**pgi – Glucose-6-phosphate isomerase, Vibrio parahaemolyticus [NZ_MQUE01000004.1_prot_WP_029784682.1_40]**

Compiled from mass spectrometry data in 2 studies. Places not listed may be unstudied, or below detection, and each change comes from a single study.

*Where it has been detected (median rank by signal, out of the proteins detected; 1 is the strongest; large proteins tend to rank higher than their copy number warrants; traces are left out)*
  cultured cells [rank 53 of 2200 (1 study)]
  biofilm [rank 49 of 1600 (1 study)]

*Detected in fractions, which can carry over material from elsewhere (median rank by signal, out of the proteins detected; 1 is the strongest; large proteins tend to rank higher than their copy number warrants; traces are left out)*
  cultured cells, culture medium [rank 200 of 790 (1 study)]